**Yaf2, YY1 associated factor 2, Rattus norvegicus [D3ZII7]**

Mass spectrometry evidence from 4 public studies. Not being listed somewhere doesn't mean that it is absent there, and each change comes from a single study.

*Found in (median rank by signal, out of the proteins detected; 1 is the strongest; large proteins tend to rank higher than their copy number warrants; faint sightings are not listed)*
PC12 cells | no. 1600 of 3900 (1 study)
INS-1E cells | no. 5000 of 10000 (1 study)

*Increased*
hearts of young Sprague-Dawley rats, males and females pooled; doxorubicin vs saline: 1.7× (n=6)

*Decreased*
rat INS-1E insulinoma cells; thapsigargin 200 nM (16 h) vs untreated: 1.5× (n=2)
rat INS-1E insulinoma cells; thapsigargin 200 nM (24 h) vs untreated: 1.7× (n=2)